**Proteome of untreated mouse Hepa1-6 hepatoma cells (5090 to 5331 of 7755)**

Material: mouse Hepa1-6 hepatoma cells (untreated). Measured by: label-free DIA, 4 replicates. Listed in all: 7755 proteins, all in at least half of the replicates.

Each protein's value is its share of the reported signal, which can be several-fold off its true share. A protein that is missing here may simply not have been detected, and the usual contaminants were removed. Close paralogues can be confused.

5090. Timm22 | 10 ppm
5091. Mfsd10 | 10 ppm
5092. Sash1 | 10 ppm
5093. Mark3 | 10 ppm
5094. Aplp2 | 10 ppm
5095. Pctp | 10 ppm
5096. Ylpm1 | 10 ppm
5097. Pop5 | 10 ppm
5098. Naa30 | 10 ppm
5099. Cnnm3 | 10 ppm
5100. R3hcc1 | 10 ppm
5101. Pip5k1a | 10 ppm
5102. Qtrt2 | 10 ppm
5103. Ddx11 | 10 ppm
5104. Nab2 | 10 ppm
5105. Gon4l | 10 ppm
5106. Morf4l1 | 10 ppm
5107. Abhd5 | 10 ppm
5108. Styk1 | 10 ppm
5109. Slc7a11 | 10 ppm
5110. Hps6 | 10 ppm
5111. S100a16 | 10 ppm
5112. Pdrg1 | 10 ppm
5113. Limk2 | 10 ppm
5114. Sike1 | 10 ppm
5115. Man2b2 | 10 ppm
5116. Dusp28 | 10 ppm
5117. Ccnl1 | 10 ppm
5118. Med30 | 10 ppm
5119. Sphk2 | 10 ppm
5120. Rnaseh2a | 10 ppm
5121. Fosl1 | 10 ppm
5122. Klhl2 | 10 ppm
5123. Dmd | 10 ppm
5124. Tia1 | 10 ppm
5125. Slc35b2 | 10 ppm
5126. Dync2i2 | 10 ppm
5127. Plekhf2 | 10 ppm
5128. Ripk2 | 10 ppm
5129. Pgghg | 10 ppm
5130. Pars2 | 10 ppm
5131. Nfkbia | 10 ppm
5132. Fdxr | 10 ppm
5133. Peds1 | 9.9 ppm
5134. Isg20 | 9.9 ppm
5135. Haus5 | 9.9 ppm
5136. Fam234a | 9.9 ppm
5137. Spg11 | 9.9 ppm
5138. Nfyb | 9.9 ppm
5139. Tpcn2 | 9.9 ppm
5140. Ptp4a2 | 9.9 ppm
5141. Wtap | 9.9 ppm
5142. Xylt2 | 9.9 ppm
5143. Grm1 | 9.9 ppm
5144. Ap4m1 | 9.9 ppm
5145. Pxylp1 | 9.8 ppm
5146. Snx16 | 9.8 ppm
5147. Als2 | 9.8 ppm
5148. Lysmd2 | 9.8 ppm
5149. Wdr13 | 9.8 ppm
5150. Slc25a51 | 9.8 ppm
5151. B4galt1 | 9.8 ppm
5152. Rprd1a | 9.8 ppm
5153. Dhx34 | 9.8 ppm
5154. Rufy2 | 9.8 ppm
5155. Atf7 | 9.8 ppm
5156. Tsen54 | 9.8 ppm
5157. St3gal4 | 9.7 ppm
5158. Mrpl32 | 9.7 ppm
5159. Nopchap1 | 9.7 ppm
5160. Mafg | 9.7 ppm
5161. Ddhd2 | 9.7 ppm
5162. Samd4a | 9.7 ppm
5163. Rdh14 | 9.7 ppm
5164. Cyp4f14 | 9.7 ppm
5165. Flrt3 | 9.7 ppm
5166. Tnrc6a | 9.7 ppm
5167. Mfn1 | 9.7 ppm
5168. Brd3 | 9.7 ppm
5169. Wdr48 | 9.7 ppm
5170. Rilpl1 | 9.7 ppm
5171. Qser1 | 9.6 ppm
5172. Tab3 | 9.6 ppm
5173. Vps26c | 9.6 ppm
5174. Dpy19l4 | 9.6 ppm
5175. Brd9 | 9.6 ppm
5176. Rere | 9.6 ppm
5177. Spryd7 | 9.6 ppm
5178. Stx18 | 9.6 ppm
5179. Sppl2a | 9.6 ppm
5180. Efnb1 | 9.6 ppm
5181. Rpap2 | 9.6 ppm
5182. Cbr4 | 9.6 ppm
5183. Pnpla8 | 9.6 ppm
5184. Mipep | 9.6 ppm
5185. Ldhd | 9.6 ppm
5186. Ccdc12 | 9.6 ppm
5187. Smg7 | 9.5 ppm
5188. Elmod2 | 9.5 ppm
5189. Hirip3 | 9.5 ppm
5190. Tmem183 | 9.5 ppm
5191. Znf568 | 9.5 ppm
5192. P2rx4 | 9.5 ppm
5193. Nosip | 9.5 ppm
5194. Irgq | 9.5 ppm
5195. Sh3bp4 | 9.5 ppm
5196. Hnf1a | 9.5 ppm
5197. Tusc3 | 9.5 ppm
5198. Nrm | 9.5 ppm
5199. Irak3 | 9.5 ppm
5200. UPF0235 protein C15orf40 homolog (Q9CRC3) | 9.5 ppm
5201. Nudt22 | 9.5 ppm
5202. Klhl22 | 9.4 ppm
5203. Ptpn3 | 9.4 ppm
5204. Smug1 | 9.4 ppm
5205. Taf6 | 9.4 ppm
5206. Ubn2 | 9.4 ppm
5207. Gpc4 | 9.4 ppm
5208. Dag1 | 9.4 ppm
5209. UPF0739 protein C1orf74 homolog (Q9DAE8) | 9.4 ppm
5210. Rsrc2 | 9.4 ppm
5211. Lrrc20 | 9.4 ppm
5212. Zhx2 | 9.4 ppm
5213. Cblb | 9.4 ppm
5214. Golga1 | 9.4 ppm
5215. Nfx1 | 9.3 ppm
5216. Cdt1 | 9.3 ppm
5217. Ubr7 | 9.3 ppm
5218. Ccdc77 | 9.3 ppm
5219. Gpn3 | 9.3 ppm
5220. Haus1 | 9.3 ppm
5221. Ube2f | 9.3 ppm
5222. Fam83h | 9.3 ppm
5223. Dhrs1 | 9.3 ppm
5224. Trmt10a | 9.3 ppm
5225. Gpc1 | 9.3 ppm
5226. Flad1 | 9.3 ppm
5227. Map3k3 | 9.3 ppm
5228. Ankrd52 | 9.2 ppm
5229. Pogz | 9.2 ppm
5230. Acbd5 | 9.2 ppm
5231. Nab1 | 9.2 ppm
5232. Sgk3 | 9.2 ppm
5233. Oard1 | 9.2 ppm
5234. Grn | 9.2 ppm
5235. Pld3 | 9.2 ppm
5236. Ankrd46 | 9.2 ppm
5237. Agpat1 | 9.2 ppm
5238. Dsn1 | 9.2 ppm
5239. Haus4 | 9.2 ppm
5240. Ten1 | 9.2 ppm
5241. Cib1 | 9.2 ppm
5242. Chst14 | 9.1 ppm
5243. Gamt | 9.1 ppm
5244. Erbb2 | 9.1 ppm
5245. Gramd4 | 9.1 ppm
5246. Cetn3 | 9.1 ppm
5247. Uros | 9.1 ppm
5248. Jcad | 9.1 ppm
5249. Tmem230 | 9.1 ppm
5250. Rwdd2b | 9.1 ppm
5251. Znf598 | 9.1 ppm
5252. Trappc2l | 9.1 ppm
5253. Rc3h1 | 9 ppm
5254. Amfr | 9 ppm
5255. Ssx2ip | 9 ppm
5256. Mtres1 | 9 ppm
5257. Slc23a2 | 9 ppm, found in 3 of 4
5258. Cacul1 | 9 ppm
5259. Zcrb1 | 8.9 ppm
5260. Phf2 | 8.9 ppm
5261. Synpo | 8.9 ppm
5262. Hscb | 8.9 ppm
5263. Med31 | 8.9 ppm
5264. Ppp1r9b | 8.9 ppm
5265. Acp2 | 8.9 ppm
5266. Itsn1 | 8.9 ppm
5267. Vps13a | 8.9 ppm
5268. Tmcc1 | 8.9 ppm
5269. Meak7 | 8.9 ppm
5270. Eya3 | 8.9 ppm
5271. Epb41l5 | 8.9 ppm
5272. Dnajc15 | 8.9 ppm
5273. Lin54 | 8.8 ppm
5274. Ap4b1 | 8.8 ppm
5275. Derl2 | 8.8 ppm
5276. Palm | 8.8 ppm
5277. Twnk | 8.8 ppm
5278. Mef2d | 8.8 ppm
5279. Dop1a | 8.8 ppm
5280. Tacc2 | 8.8 ppm
5281. Lyst | 8.8 ppm
5282. Rpp38 | 8.8 ppm
5283. Cmss1 | 8.8 ppm
5284. Trappc13 | 8.8 ppm
5285. Topbp1 | 8.8 ppm
5286. Pnpo | 8.8 ppm
5287. Smarcd1 | 8.8 ppm
5288. Pmf1 | 8.8 ppm
5289. Lrig3 | 8.8 ppm
5290. Tnip1 | 8.7 ppm
5291. Ptdss2 | 8.7 ppm
5292. Hectd3 | 8.7 ppm
5293. Mitd1 | 8.7 ppm
5294. Usp37 | 8.7 ppm
5295. Sik3 | 8.7 ppm
5296. Vma12 | 8.7 ppm
5297. Plekho2 | 8.7 ppm
5298. Cdkn1a | 8.7 ppm
5299. Mapk7 | 8.7 ppm
5300. Pusl1 | 8.7 ppm
5301. Gdpgp1 | 8.7 ppm
5302. Trappc9 | 8.7 ppm
5303. Metap1d | 8.7 ppm
5304. Podxl | 8.7 ppm
5305. Stxbp5 | 8.7 ppm
5306. Lyrm2 | 8.7 ppm
5307. Atg4c | 8.6 ppm
5308. Tbc1d10b | 8.6 ppm
5309. Naf1 | 8.6 ppm
5310. Fbxo5 | 8.6 ppm
5311. Fnbp4 | 8.6 ppm
5312. Psrc1 | 8.6 ppm
5313. Dhrs13 | 8.6 ppm
5314. Bloc1s1 | 8.6 ppm
5315. Mmtag2 | 8.6 ppm
5316. N4bp2l2 | 8.6 ppm
5317. Pde4dip | 8.6 ppm
5318. Pals1 | 8.6 ppm
5319. Spc24 | 8.6 ppm
5320. Med19 | 8.6 ppm
5321. Yipf2 | 8.6 ppm
5322. Agrn | 8.6 ppm
5323. Rnaset2a/Rnaset2b | 8.5 ppm
5324. Armt1 | 8.5 ppm
5325. UPF0598 protein C8orf82 homolog (Q8VE95) | 8.5 ppm
5326. Pggt1b | 8.5 ppm
5327. Pigo | 8.5 ppm
5328. Nek6 | 8.5 ppm
5329. Arhgap6 | 8.5 ppm
5330. Zfx | 8.5 ppm
5331. Slc15a4 | 8.5 ppm